fusA2, Elongation factor G-2, chloroplastic, Glycine max

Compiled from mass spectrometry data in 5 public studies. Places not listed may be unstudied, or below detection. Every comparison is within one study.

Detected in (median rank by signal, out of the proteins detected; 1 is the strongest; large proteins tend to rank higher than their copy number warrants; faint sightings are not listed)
- leaf: #550 of 1900 (3 studies, 110 to 1700)
- leaf (Glycine max with Tetranychus urticae): #460 of 840 (1 study)

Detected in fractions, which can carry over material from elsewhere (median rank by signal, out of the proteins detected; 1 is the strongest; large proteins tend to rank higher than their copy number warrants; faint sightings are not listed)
- root nodule, mitochondria: #660 of 2600 (1 study)